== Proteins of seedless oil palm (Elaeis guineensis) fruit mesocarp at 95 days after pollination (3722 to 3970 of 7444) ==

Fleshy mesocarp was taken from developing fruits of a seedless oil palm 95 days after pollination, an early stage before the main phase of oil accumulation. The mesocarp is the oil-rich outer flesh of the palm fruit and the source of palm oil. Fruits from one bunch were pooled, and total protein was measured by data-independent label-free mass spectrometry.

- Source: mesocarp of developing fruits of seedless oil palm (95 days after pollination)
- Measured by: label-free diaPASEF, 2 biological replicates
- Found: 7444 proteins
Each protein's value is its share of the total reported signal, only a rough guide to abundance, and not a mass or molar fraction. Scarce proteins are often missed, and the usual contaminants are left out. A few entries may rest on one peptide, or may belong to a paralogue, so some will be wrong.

3722. ncbi_105034674 XP_010908216.1 signal recognition particle subunit SRP68 | 27 ppm
3723. ncbi_105055991 XP_010936350.1 uncharacterized protein LOC105055991 | 27 ppm
3724. ncbi_105053194 XP_010932578.1 uncharacterized protein LOC105053194 | 27 ppm
3725. ncbi_105060447 XP_010942465.1 NEDD8-activating enzyme E1 catalytic subunit | 27 ppm
3726. ncbi_105034116 XP_010907449.1 uncharacterized protein LOC105034116 | 27 ppm
3727. ncbi_105039921 XP_010914547.1 transmembrane protein 205 | 27 ppm
3728. ncbi_105045277 XP_010921807.1 uncharacterized protein LOC105045277 isoform X1 | 27 ppm
3729. ncbi_105052387 XP_010931484.1 vacuolar protein sorting-associated protein 36 isoform X1 | 27 ppm
3730. ncbi_105053213 XP_010932614.1 c-Myc-binding protein homolog | 27 ppm
3731. ncbi_105060078 XP_010941971.1 endo-1,4-beta-xylanase 1 | 27 ppm
3732. ncbi_105046420 XP_010923301.1 uncharacterized protein LOC105046420 | 27 ppm
3733. ncbi_105056841 XP_010937475.1 protein SCO1 homolog 2, mitochondrial isoform X1 | 27 ppm
3734. ncbi_105032882 XP_010905776.1 eukaryotic translation initiation factor 5 | 27 ppm
3735. ncbi_105051530 XP_010930322.1 uncharacterized protein LOC105051530 isoform X1 | 27 ppm
3736. ncbi_105060039 XP_010941922.1 30S ribosomal protein S9, chloroplastic | 27 ppm
3737. ncbi_105052666 XP_010931869.1 organelle RRM domain-containing protein 2, mitochondrial isoform X1 | 27 ppm
3738. ncbi_105033289 XP_010906326.1 protein XAP5 CIRCADIAN TIMEKEEPER | 27 ppm
3739. ncbi_105060713 XP_010942824.1 mitotic checkpoint protein BUB3.1 | 27 ppm
3740. ncbi_105036013 XP_029118866.1 protein COP1 SUPPRESSOR 2 | 27 ppm
3741. ncbi_105044777 XP_010921084.1 TOM1-like protein 6 isoform X1 | 27 ppm
3742. ncbi_105054046 XP_010933729.1 AP-2 complex subunit alpha-1 | 27 ppm
3743. ncbi_105047933 XP_029121268.1 uncharacterized protein LOC105047933 isoform X2 | 27 ppm
3744. ncbi_105041277 XP_010916474.1 protein ASPARTIC PROTEASE IN GUARD CELL 1 | 27 ppm
3745. ncbi_105038531 XP_010912668.2 single-stranded DNA-binding protein WHY2, mitochondrial | 27 ppm
3746. ncbi_105045703 XP_010922371.1 UDP-glucuronic acid decarboxylase 6 | 27 ppm
3747. ncbi_105032740 XP_010905577.1 vacuolar protein sorting-associated protein 28 homolog 1 | 27 ppm
3748. ncbi_105058982 XP_010940385.1 pyruvate kinase, cytosolic isozyme | 27 ppm
3749. ncbi_105043591 XP_010919474.1 U1 small nuclear ribonucleoprotein 70 kDa | 27 ppm
3750. ncbi_105052097 XP_029122554.1 nicalin isoform X1 | 27 ppm
3751. ncbi_105037792 | 27 ppm
3752. ncbi_105031964 XP_010904569.1 signal recognition particle receptor subunit beta | 27 ppm
3753. ncbi_105040397 XP_010915204.1 uncharacterized protein LOC105040397 isoform X1 | 27 ppm
3754. ncbi_105032956 XP_010905864.1 protease Do-like 7 | 27 ppm
3755. ncbi_105048632 XP_010926306.1 probable protein phosphatase 2C 41 | 27 ppm
3756. ncbi_105045181 XP_010921656.1 late embryogenesis abundant protein Lea5 | 27 ppm
3757. ncbi_105052178 XP_010931214.1 ultraviolet-B receptor UVR8 isoform X1 | 27 ppm
3758. ncbi_105059418 XP_010941007.1 eukaryotic translation initiation factor 4G | 27 ppm
3759. ncbi_105053006 XP_010932306.1 signal recognition particle subunit SRP72 | 27 ppm
3760. ncbi_105031965 XP_010904571.1 actin-related protein 9 | 27 ppm
3761. ncbi_109505094 XP_019702611.1 mitochondrial import receptor subunit TOM6 homolog | 27 ppm
3762. ncbi_105032609 XP_010905395.1 elongin-C | 27 ppm
3763. ncbi_105042785 XP_010918406.1 transcription factor TCP7 | 27 ppm
3764. ncbi_105051677 XP_010930513.1 ferrochelatase-2, chloroplastic isoform X1 | 27 ppm
3765. ncbi_105059574 XP_010941217.1 translation initiation factor eIF-2B subunit delta | 26 ppm
3766. ncbi_105045424 XP_029120491.1 ADP-ribosylation factor GTPase-activating protein AGD5 isoform X1 | 26 ppm
3767. ncbi_105033254 XP_010906276.1 peroxidase 51 | 26 ppm
3768. ncbi_105034665 XP_010908206.1 probable calcium-binding protein CML10 | 26 ppm
3769. ncbi_105060629 XP_010942717.1 late embryogenesis abundant protein At5g17165 isoform X1 | 26 ppm
3770. ncbi_105036140 XP_019703112.1 double-stranded RNA-binding protein 1 isoform X1 | 26 ppm
3771. ncbi_105055768 XP_010936044.1 putative G3BP-like protein isoform X1 | 26 ppm
3772. ncbi_105052633 XP_010931809.1 uncharacterized protein LOC105052633 | 26 ppm
3773. ncbi_105055695 XP_010935919.1 uncharacterized protein LOC105055695 isoform X1 | 26 ppm
3774. ncbi_105061272 XP_029116584.1 clustered mitochondria protein isoform X1 | 26 ppm
3775. ncbi_105050075 XP_010928237.1 pyrophosphate--fructose 6-phosphate 1-phosphotransferase subunit beta | 26 ppm
3776. ncbi_105038907 XP_010913129.2 OTU domain-containing protein At3g57810 isoform X1 | 26 ppm
3777. ncbi_105039555 XP_010914046.2 protein TIC 55, chloroplastic | 26 ppm
3778. ncbi_105060429 XP_010942417.1 branched-chain-amino-acid aminotransferase-like protein 2 isoform X1 | 26 ppm
3779. ncbi_105042571 XP_010918156.1 serine/arginine-rich splicing factor SR45a isoform X1 | 26 ppm
3780. ncbi_105054073 XP_010933772.1 trihelix transcription factor GTL1 isoform X1 | 26 ppm
3781. ncbi_105041650 XP_010916922.1 apoptotic chromatin condensation inducer in the nucleus | 26 ppm
3782. ncbi_105043668 XP_010919611.1 coatomer subunit alpha-1 | 26 ppm
3783. ncbi_105040792 XP_010915789.1 3-methyl-2-oxobutanoate hydroxymethyltransferase 1, mitochondrial | 26 ppm
3784. ncbi_105035714 XP_010909685.1 uncharacterized protein LOC105035714 isoform X1 | 26 ppm
3785. ncbi_105032224 XP_010904911.1 nuclear cap-binding protein subunit 2 | 26 ppm
3786. ncbi_105061573 XP_010943971.1 protein FLX-like 1 isoform X1 | 26 ppm
3787. ncbi_105040948 XP_010916015.1 dnaJ homolog subfamily B member 13 | 26 ppm
3788. ncbi_105058433 XP_010939671.1 protein EXORDIUM-like 2 | 26 ppm
3789. ncbi_105058673 XP_010939973.1 putative 3,4-dihydroxy-2-butanone kinase isoform X1 | 26 ppm
3790. ncbi_105052827 XP_010932071.1 25.3 kDa vesicle transport protein isoform X1 | 26 ppm
3791. ncbi_105045365 XP_010921927.1 chaperone protein dnaJ 15 | 26 ppm
3792. ncbi_105036945 XP_010910963.1 AIG2-like protein D | 26 ppm
3793. ncbi_105054982 XP_010934966.1 uncharacterized protein LOC105054982 isoform X1 | 26 ppm
3794. ncbi_105053024 XP_010932327.1 26S proteasome regulatory subunit 7 | 26 ppm
3795. ncbi_105046126 XP_019704247.1 probable signal peptidase complex subunit 1 | 26 ppm
3796. ncbi_105054912 XP_010934857.1 phosphomannomutase | 26 ppm
3797. ncbi_105035214 XP_029117707.1 importin beta-like SAD2 isoform X1 | 26 ppm
3798. ncbi_105054223 XP_010933997.1 protein EARLY FLOWERING 5 | 26 ppm
3799. ncbi_105052573 XP_019708593.1 CTP synthase isoform X1 | 26 ppm
3800. ncbi_105050226 XP_010928464.1 uncharacterized protein LOC105050226 | 26 ppm
3801. ncbi_105033744 XP_010906952.1 SAGA-associated factor 29 homolog A | 26 ppm
3802. ncbi_105046100 XP_010922897.1 cysteine synthase isoform X1 | 26 ppm
3803. ncbi_105056988 XP_029123918.1 coatomer subunit zeta-2 isoform X1 | 26 ppm
3804. ncbi_105035459 XP_010909326.1 histidine--tRNA ligase, cytoplasmic isoform X1 | 26 ppm
3805. ncbi_105049301 XP_010927211.1 UDP-sugar pyrophosphorylase | 26 ppm
3806. ncbi_105046547 XP_010923462.1 ylmG homolog protein 1-2, chloroplastic | 26 ppm
3807. ncbi_105057011 XP_010937739.1 E3 UFM1-protein ligase 1 homolog isoform X1 | 26 ppm
3808. ncbi_105056558 XP_010937080.1 HVA22-like protein a | 26 ppm
3809. ncbi_105032688 XP_010905498.1 mediator of RNA polymerase II transcription subunit 30 isoform X1 | 26 ppm
3810. ncbi_105034080 XP_010907404.1 selT-like protein | 26 ppm
3811. ncbi_105046840 XP_010923878.1 methionine aminopeptidase 1B, chloroplastic | 26 ppm
3812. ncbi_105053145 XP_010932502.1 transmembrane 9 superfamily member 3 | 26 ppm
3813. ncbi_105039101 XP_010913401.1 EH domain-containing protein 1 | 26 ppm
3814. ncbi_105058909 XP_010940283.1 DNA-directed RNA polymerase II subunit 4 | 26 ppm
3815. ncbi_105036475 XP_019703188.1 beta-glucosidase 13-like | 26 ppm
3816. ncbi_105053974 XP_010933632.1 chaperone protein dnaJ A6 isoform X1 | 26 ppm
3817. ncbi_105035311 XP_010909137.1 ribonuclease J isoform X1 | 26 ppm
3818. ncbi_105041325 XP_010916553.1 mitogen-activated protein kinase kinase kinase 1 | 26 ppm
3819. ncbi_105049882 XP_010927963.1 glutamate--glyoxylate aminotransferase 2 | 26 ppm
3820. ncbi_105043463 XP_010919320.1 mitochondrial import inner membrane translocase subunit TIM23-1 | 26 ppm
3821. ncbi_105046329 XP_010923189.1 peptidyl-prolyl cis-trans isomerase PASTICCINO1 | 26 ppm
3822. ncbi_105057098 XP_010937855.1 zinc finger CCCH domain-containing protein 33 | 26 ppm
3823. ncbi_105048494 XP_010926113.1 probable inactive receptor kinase At1g48480 | 26 ppm
3824. ncbi_105053119 XP_010932466.1 pre-rRNA-processing protein TSR2 | 26 ppm
3825. ncbi_105052252 XP_010931308.1 uncharacterized protein LOC105052252 | 26 ppm
3826. ncbi_105058445 XP_010939689.1 40S ribosomal protein S6 | 26 ppm
3827. ncbi_105039429 XP_029118686.1 cinnamoyl-CoA reductase 1-like | 26 ppm
3828. ncbi_105033157 XP_010906141.1 probable inactive purple acid phosphatase 1 isoform X1 | 26 ppm
3829. ncbi_105058606 XP_010939881.1 oligouridylate-binding protein 1B isoform X1 | 26 ppm
3830. ncbi_105052027 XP_019708462.1 dicarboxylate transporter 1, chloroplastic | 26 ppm
3831. ncbi_105059787 XP_010941529.1 DNA damage-binding protein 1a | 26 ppm
3832. ncbi_105061464 XP_010943818.1 sorting nexin 1 isoform X1 | 26 ppm
3833. ncbi_105056859 XP_010937494.1 uncharacterized protein LOC105056859 | 26 ppm
3834. ncbi_105037851 XP_010911767.1 acyl-coenzyme A thioesterase 13 | 26 ppm
3835. ncbi_105035669 XP_010909608.1 methionine aminopeptidase 2B isoform X1 | 26 ppm
3836. ncbi_105043805 XP_010919823.1 probable pterin-4-alpha-carbinolamine dehydratase, chloroplastic | 26 ppm
3837. ncbi_105038161 XP_019703542.1 uncharacterized protein LOC105038161 | 25 ppm
3838. ncbi_105036776 XP_010910811.1 tubulin-folding cofactor E, partial | 25 ppm
3839. ncbi_105038967 XP_010913217.1 protein HOMOLOG OF MAMMALIAN LYST-INTERACTING PROTEIN 5 isoform X1 | 25 ppm
3840. ncbi_105051082 XP_010929665.1 light-regulated protein, chloroplastic | 25 ppm
3841. ncbi_105055094 XP_010935109.1 1-Cys peroxiredoxin | 25 ppm
3842. ncbi_105047509 XP_010924753.1 BURP domain-containing protein 3 | 25 ppm
3843. ncbi_105037978 XP_010911925.1 mitochondrial import inner membrane translocase subunit TIM44-2 | 25 ppm
3844. ncbi_105057153 XP_010937940.1 sodium/potassium/calcium exchanger 1 | 25 ppm
3845. ncbi_105049542 XP_010927519.1 uncharacterized protein At2g39795, mitochondrial | 25 ppm
3846. ncbi_105056903 XP_010937571.1 serine/arginine repetitive matrix protein 1 | 25 ppm
3847. ncbi_105051810 XP_010930724.1 aldehyde dehydrogenase family 3 member H1 | 25 ppm
3848. ncbi_105033870 XP_010907133.1 probable aspartyl aminopeptidase isoform X1 | 25 ppm
3849. ncbi_105057578 XP_019704319.1 PI-PLC X domain-containing protein At5g67130 | 25 ppm
3850. ncbi_105040967 XP_010916035.1 trans-resveratrol di-O-methyltransferase | 25 ppm
3851. ncbi_105033138 XP_010906115.1 photosystem II 5 kDa protein, chloroplastic | 25 ppm
3852. ncbi_105043450 XP_010919299.1 plant UBX domain-containing protein 10 | 25 ppm
3853. ncbi_105050806 XP_010929267.1 uncharacterized protein LOC105050806 isoform X1 | 25 ppm
3854. ncbi_105034094 XP_010907419.1 endoplasmic reticulum oxidoreductin-1 | 25 ppm
3855. ncbi_109504895 XP_019701785.1 uncharacterized protein LOC109504895 | 25 ppm
3856. ncbi_105046958 XP_029120944.1 uncharacterized protein LOC105046958 | 25 ppm
3857. ncbi_105059379 XP_010940959.1 heterogeneous nuclear ribonucleoprotein Q | 25 ppm
3858. ncbi_105040145 XP_010914852.1 short-chain dehydrogenase reductase 3b | 25 ppm
3859. ncbi_105048409 XP_010926005.1 uncharacterized protein LOC105048409 isoform X1 | 25 ppm
3860. ncbi_105046110 XP_019706002.1 mitochondrial import receptor subunit TOM40-1 | 25 ppm
3861. ncbi_105054718 XP_010934587.1 tubulin-folding cofactor B | 25 ppm
3862. ncbi_105047370 XP_010924586.1 TOM1-like protein 9 | 25 ppm
3863. ncbi_105057911 XP_010938931.1 uncharacterized protein LOC105057911 | 25 ppm
3864. ncbi_105032219 XP_010904900.2 dnaJ homolog subfamily B member 13 | 25 ppm
3865. ncbi_105049452 XP_010927398.1 protein YIPF6 homolog | 25 ppm
3866. ncbi_105040415 XP_010915224.1 uncharacterized protein LOC105040415 | 25 ppm
3867. ncbi_105042805 XP_010918430.1 protein STABILIZED1 | 25 ppm
3868. ncbi_105045033 XP_010921496.1 uncharacterized protein LOC105045033 | 25 ppm
3869. ncbi_105058547 XP_019710784.1 soluble starch synthase 2-2, chloroplastic/amyloplastic isoform X1 | 25 ppm
3870. ncbi_105034438 XP_010907911.1 DNA ligase 1 | 25 ppm
3871. ncbi_105037762 XP_010911692.1 acetolactate synthase small subunit 1, chloroplastic, partial | 25 ppm
3872. ncbi_105058191 XP_010939343.1 GTP-binding protein At3g49725, chloroplastic | 25 ppm
3873. ncbi_109505478 XP_019703757.1 probable mannitol dehydrogenase | 25 ppm
3874. ncbi_105046189 XP_029120604.1 sorting nexin 2A | 25 ppm
3875. ncbi_105044515 XP_010920750.1 calcium-transporting ATPase 4, endoplasmic reticulum-type | 25 ppm
3876. ncbi_105059661 XP_010941344.2 LOW QUALITY PROTEIN: aspartyl protease family protein 1 | 25 ppm
3877. ncbi_105052081 XP_010931086.1 uncharacterized protein LOC105052081 | 25 ppm
3878. ncbi_105035281 XP_010909100.1 glutathione S-transferase T1 | 25 ppm
3879. ncbi_105042849 XP_010918491.1 pre-mRNA-splicing factor CWC22 homolog | 25 ppm
3880. ncbi_105043160 XP_029119813.1 inosine triphosphate pyrophosphatase isoform X1 | 25 ppm
3881. ncbi_105041991 XP_010917384.1 E3 ubiquitin-protein ligase AIP2 | 25 ppm
3882. ncbi_105055858 XP_010936166.1 uncharacterized protein LOC105055858 | 25 ppm
3883. ncbi_105047656 XP_010924989.1 uncharacterized protein LOC105047656 | 25 ppm
3884. ncbi_105059791 XP_019711187.1 zinc finger CCCH domain-containing protein 45 isoform X1 | 25 ppm
3885. ncbi_105059267 XP_010940804.1 60S ribosomal protein L13-1 | 25 ppm
3886. ncbi_105048364 XP_010925966.1 RNA-binding KH domain-containing protein RCF3 isoform X1 | 25 ppm
3887. ncbi_105040371 XP_010915164.1 protein KINESIN LIGHT CHAIN-RELATED 1 | 25 ppm
3888. ncbi_105055136 XP_010935173.1 adenylate kinase isoenzyme 6 homolog | 25 ppm
3889. ncbi_105052518 XP_010931651.1 auxilin-related protein 2 | 25 ppm
3890. ncbi_105040290 XP_010915057.1 FRIGIDA-like protein 4b isoform X1 | 25 ppm
3891. ncbi_105034003 XP_029117303.1 ubiquitin receptor RAD23d isoform X1 | 25 ppm
3892. ncbi_105042126 XP_019704821.1 splicing factor-like protein 1 | 25 ppm
3893. ncbi_105042695 XP_010918291.1 epidermal growth factor receptor substrate 15 isoform X1 | 25 ppm
3894. ncbi_105057430 XP_010938338.1 pathogenesis-related protein 1-like isoform X2 | 25 ppm
3895. ncbi_105049756 XP_010927802.1 uncharacterized protein LOC105049756 isoform X1 | 25 ppm
3896. ncbi_105052361 XP_010931445.1 uncharacterized protein LOC105052361 isoform X1 | 25 ppm
3897. ncbi_105038878 XP_010913096.3 heat stress transcription factor A-5 | 25 ppm
3898. ncbi_105043843 XP_010919863.2 pyruvate kinase isozyme G, chloroplastic | 25 ppm
3899. ncbi_105043725 XP_010919692.1 palmitoyl-protein thioesterase 1 | 25 ppm
3900. ncbi_105035506 XP_010909381.1 uncharacterized protein LOC105035506 | 25 ppm
3901. ncbi_105060790 XP_010942928.1 protein AE7-like 1 isoform X1 | 25 ppm
3902. ncbi_105057511 XP_010938446.1 uncharacterized protein LOC105057511 | 25 ppm
3903. ncbi_105047732 XP_010925091.1 aldehyde dehydrogenase family 2 member C4 | 25 ppm
3904. ncbi_105057325 XP_010938216.1 GPN-loop GTPase QQT2 | 25 ppm
3905. ncbi_105048973 XP_010926792.1 glutamic acid-rich protein isoform X1 | 25 ppm
3906. ncbi_105036569 XP_010910627.2 CBBY-like protein | 25 ppm
3907. ncbi_105031975 XP_010904587.1 serine/threonine-protein phosphatase PP1 isozyme 3 isoform X1 | 25 ppm
3908. ncbi_105034727 XP_010908286.2 translation initiation factor eIF-2B subunit delta | 25 ppm
3909. ncbi_105035435 XP_010909288.1 peptidyl-tRNA hydrolase ICT1, mitochondrial isoform X1 | 25 ppm
3910. ncbi_105050236 XP_010928479.1 uncharacterized protein LOC105050236 | 25 ppm
3911. ncbi_105060558 XP_010942627.1 uncharacterized protein LOC105060558 | 25 ppm
3912. ncbi_105040689 XP_010915643.1 uncharacterized protein LOC105040689 | 25 ppm
3913. ncbi_105042018 XP_010917422.1 uncharacterized protein LOC105042018 | 25 ppm
3914. ncbi_105048210 XP_010925747.1 uncharacterized protein LOC105048210 | 25 ppm
3915. ncbi_105058250 XP_010939436.1 probable mitochondrial import inner membrane translocase subunit TIM21 | 25 ppm
3916. ncbi_105040890 XP_019704842.1 LOW QUALITY PROTEIN: protein TSS | 25 ppm
3917. ncbi_105043852 XP_010919876.2 plant intracellular Ras-group-related LRR protein 5 | 25 ppm
3918. ncbi_105056623 XP_010937183.1 methyltransferase-like protein 7A | 25 ppm
3919. ncbi_105034664 XP_010908205.1 uncharacterized protein LOC105034664 | 25 ppm
3920. ncbi_105053234 XP_010932629.1 aspartic proteinase NANA, chloroplast-like | 25 ppm
3921. ncbi_105054100 XP_010933825.1 calcium-binding protein KIC | 25 ppm
3922. ncbi_105044652 NP_001306838.1 tetraspanin-3 | 25 ppm
3923. ncbi_105049655 XP_010927681.1 TBC1 domain family member 13 isoform X1 | 25 ppm
3924. ncbi_105037951 XP_010911895.1 protein NRT1/ PTR FAMILY 5.10 | 25 ppm
3925. ncbi_105047903 XP_010925337.1 uncharacterized protein LOC105047903 isoform X1 | 24 ppm
3926. ncbi_105061033 XP_010943257.1 1-aminocyclopropane-1-carboxylate oxidase | 24 ppm
3927. ncbi_105039912 XP_010914535.1 protein transport protein SEC13 homolog B | 24 ppm
3928. ncbi_105045386 XP_010921950.1 uncharacterized protein LOC105045386 | 24 ppm
3929. ncbi_105046821 XP_010923852.1 autophagy-related protein 8C | 24 ppm
3930. ncbi_105032438 XP_010905194.1 norbelladine 4'-O-methyltransferase isoform X1 | 24 ppm
3931. ncbi_105046730 XP_029120861.1 protein ETHYLENE-INSENSITIVE 2 isoform X1 | 24 ppm
3932. ncbi_105059833 XP_019711174.1 twinkle homolog protein, chloroplastic/mitochondrial isoform X1 | 24 ppm
3933. ncbi_105041704 XP_010917003.1 uncharacterized protein LOC105041704 isoform X1 | 24 ppm
3934. ncbi_105044855 XP_010921199.1 uncharacterized protein LOC105044855 isoform X1 | 24 ppm
3935. ncbi_105049742 XP_010927790.2 G-type lectin S-receptor-like serine/threonine-protein kinase At2g19130, partial | 24 ppm
3936. ncbi_105055736 XP_010935996.1 phosphopantetheine adenylyltransferase 1 | 24 ppm
3937. ncbi_105052931 XP_010932219.1 probable carbohydrate esterase At4g34215 | 24 ppm
3938. ncbi_105034684 XP_010908226.1 auxin response factor 12 | 24 ppm
3939. ncbi_105059527 XP_010941156.1 mitogen-activated protein kinase homolog MMK2 | 24 ppm
3940. ncbi_105039811 XP_010914392.1 pentatricopeptide repeat-containing protein At4g35850, mitochondrial | 24 ppm
3941. ncbi_105035980 XP_019703062.1 uncharacterized protein LOC105035980 | 24 ppm
3942. ncbi_105056675 XP_010937269.1 uncharacterized protein LOC105056675 isoform X1 | 24 ppm
3943. ncbi_105054149 XP_010933893.1 protein-ribulosamine 3-kinase, chloroplastic | 24 ppm
3944. ncbi_105055048 XP_010935048.1 transcription initiation factor IIB | 24 ppm
3945. ncbi_105034565 XP_010908076.1 ADP-ribosylation factor GTPase-activating protein AGD4 isoform X1 | 24 ppm
3946. ncbi_105045539 XP_010922155.1 protein STRICTOSIDINE SYNTHASE-LIKE 10 | 24 ppm
3947. ncbi_105058659 XP_010939957.1 protein GID8 homolog | 24 ppm
3948. ncbi_105052800 XP_010932027.1 50S ribosomal protein L3-1, chloroplastic | 24 ppm
3949. ncbi_105034372 XP_010907808.1 subtilisin inhibitor CLSI-I | 24 ppm
3950. ncbi_105046405 XP_010923284.1 GATA transcription factor 18 | 24 ppm
3951. ncbi_105042099 XP_010917499.1 LOW QUALITY PROTEIN: uncharacterized protein LOC105042099 | 24 ppm
3952. ncbi_105042655 XP_010918244.1 catalase isozyme 1 | 24 ppm
3953. ncbi_105049903 XP_010927989.1 heat shock protein 90-5, chloroplastic | 24 ppm
3954. ncbi_105050847 XP_010929331.1 serrate RNA effector molecule | 24 ppm
3955. ncbi_105035576 XP_010909478.1 uncharacterized protein LOC105035576 | 24 ppm
3956. ncbi_105045070 XP_010921537.1 protein disulfide-isomerase like 2-1 isoform X1 | 24 ppm
3957. ncbi_105039842 XP_010914443.1 ABC transporter C family member 14 | 24 ppm
3958. ncbi_105040573 XP_010915457.1 ubiquinone biosynthesis O-methyltransferase, mitochondrial isoform X1 | 24 ppm
3959. ncbi_105056797 XP_010937411.1 uncharacterized protein LOC105056797 | 24 ppm
3960. ncbi_105036588 XP_010910643.2 LOW QUALITY PROTEIN: receptor protein kinase TMK1 | 24 ppm
3961. ncbi_105048412 XP_010926012.1 plastidic glucose transporter 4 | 24 ppm
3962. ncbi_105033200 XP_010906188.1 uncharacterized protein LOC105033200 | 24 ppm
3963. ncbi_105060895 XP_010943055.1 thioredoxin-like 4, chloroplastic isoform X1 | 24 ppm
3964. ncbi_105049388 XP_019708104.1 LOW QUALITY PROTEIN: vacuolar protein sorting-associated protein 26B-like | 24 ppm
3965. ncbi_105050490 XP_010928839.1 FT-interacting protein 7 | 24 ppm
3966. ncbi_105053798 XP_010933392.1 TSET complex member tstD | 24 ppm
3967. ncbi_105033054 XP_010906003.1 heparanase-like protein 3 isoform X1 | 24 ppm
3968. ncbi_105051916 XP_010930863.1 DDRGK domain-containing protein 1 | 24 ppm
3969. ncbi_105050560 XP_010928939.1 mitochondrial uncoupling protein 1 isoform X1 | 24 ppm
3970. ncbi_105041333 XP_010916561.1 pinin | 24 ppm